Rattus norvegicus Ribonuclease H2, subunit C (Rnaseh2c)

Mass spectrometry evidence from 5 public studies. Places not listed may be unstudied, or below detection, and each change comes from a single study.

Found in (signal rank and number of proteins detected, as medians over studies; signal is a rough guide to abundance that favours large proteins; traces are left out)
ovary  rank 1200 of 2400 (1 study)
PC12 cells  rank 1800 of 3900 (1 study)
thymus  rank 2200 of 3800 (1 study)
heart primordium  rank 3200 of 7200 (1 study)
primitive heart tube  rank 3800 of 7100 (1 study)
cultured neuronal cells  rank 3900 of 6300 (1 study)